**Polar metabolites (cationic) in the liver of obese ob/ob mice given a control adenovirus**

Livers came from leptin-deficient ob/ob mice on a standard diet, collected seven days after a tail-vein injection of an adenovirus carrying the bacterial LacZ gene. These animals served as controls in a study of R-spondin3, a Wnt-pathway regulator of metabolic zonation around the hepatic central veins. Water-soluble metabolites were extracted from frozen tissue and measured by capillary electrophoresis–time-of-flight mass spectrometry in positive ion mode, which favours amines, amino acids and other cations.

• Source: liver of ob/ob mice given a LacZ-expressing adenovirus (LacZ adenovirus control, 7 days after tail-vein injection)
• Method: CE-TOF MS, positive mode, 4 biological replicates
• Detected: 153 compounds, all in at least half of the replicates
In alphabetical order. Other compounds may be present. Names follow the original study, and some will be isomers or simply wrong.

• 1-Methyl-4-imidazoleacetic acid
• 1-Methyladenosine
• 1-Methylhistamine
• 1-Methylnicotinamide
• 2,4-Diaminobutyric acid
• 2-Aminoadipic acid
• 2-Aminobutyric acid
• 2-Methylserine
• 2-Methylthiazolidine-4-carboxylic acid
• 3-Aminobutyric acid
• 3-Aminoisobutyric acid
• 3-Guanidinopropionic acid
• 3-Methylhistidine
• 4-Guanidinobutyric acid
• 4-Oxoproline
• 5'-Methylthioadenosine
• 5-Aminovaleric acid
• 5-Hydroxytryptophan
• Adenine
• Adenosine
• ADMA
• Ala-Ala
• Alanine
• Anserine
• Arg-Glu
• Arginine
• Argininosuccinic acid
• Asparagine
• Aspartic acid
• beta-Alanine
• beta-Alanyl-lysine
• Betaine
• Betaine aldehyde
• CAR 3:0;DC
• CAR 4:0
• Carboxymethyllysine
• Carnitine
• Choline
• cis-4-Hydroxyproline
• Citrulline
• Creatine
• Creatinine
• Cystathionine
• Cysteine
• Cysteine-glutathione disulfide
• Cytidine
• Decarboxylated S-adenosylmethionine
• Dihydrobiopterin
• Dimethylaminoethanol
• Dimethylglycine
• Ergothioneine
• Ethanolamine
• Fructosyl-valine
• GABA
• gamma-Butyrobetaine
• gamma-Glutamylasparagine
• gamma-Glutamylaspartic acid
• gamma-Glutamylcysteine
• gamma-Glutamylglutamic acid
• gamma-Glutamylglutamine
• gamma-Glutamylglycine
• gamma-Glutamylleucine
• gamma-Glutamylornithine
• gamma-Glutamylserine
• gamma-Glutamylthreonine
• gamma-Glutamylvaline
• Glu-Glu
• Gluconolactone
• Glucosamine
• Glutamic acid
• Glutamine
• Glutathione
• Glutathione disulfide
• Gly-Asp
• Gly-Gly
• Gly-Leu
• Glycerol
• Glycerophosphocholine
• Glycine
• Guanidinosuccinic acid
• Guanidoacetic acid
• Guanosine
• Histidine
• Homocitrulline
• Hydroxyproline
• Hypotaurine
• Hypoxanthine
• Imidazolelactic acid
• Inosine
• Isoglutamic acid
• Isoleucine
• Leucine
• Lipoamide
• Lysine
• Methionine
• N-Acetylhistidine
• N-Acetyllysine
• N-Acetylmannosamine
• N-Acetylornithine
• N1-Acetylspermidine
• N1-Methyl-4-pyridone-5-carboxamide
• N5-Ethylglutamine
• N6,N6,N6-Trimethyllysine
• N6-Acetyllysine
• N6-Methyllysine
• N8-Acetylspermidine
• Nicotinamide
• Nicotinic acid
• NMN
• O-Acetylcarnitine
• Ophthalmic acid
• Ornithine
• Phenylalanine
• Phosphorylcholine
• Pipecolic acid
• Proline
• Putrescine
• Pyridoxamine 5'-phosphate
• Riboflavin
• S-Adenosylhomocysteine
• S-Adenosylmethionine
• S-Lactoylglutathione
• S-Methylglutathione
• S-Methylmethionine
• Saccharopine
• Sarcosine
• SDMA
• Ser-Glu
• Serine
• Serotonin
• Spermidine
• Spermine
• Stachydrine
• Taurine
• Taurocyamine
• Thiamine
• Thiamine phosphate
• Thiazolidine-4-carboxylic acid
• Thr-Asp
• threo-beta-Methylaspartic acid
• Threonine
• Trigonelline
• Trimethylamine
• Trimethylamine N-oxide
• Tryptophan
• Tyr-Arg
• Tyr-Glu
• Tyramine
• Tyrosine
• Urea
• Uridine
• Valine
• Xanthine

The list includes the urea-cycle intermediates citrulline, ornithine, argininosuccinic acid and urea, along with glutathione, its disulfide and many gamma-glutamyl dipeptides, as expected for liver. Stachydrine is a plant compound that most likely comes from the chow; trigonelline is also found in plants but can be made from niacin. Liver holds a good deal of blood, so some metabolites may partly reflect circulating levels.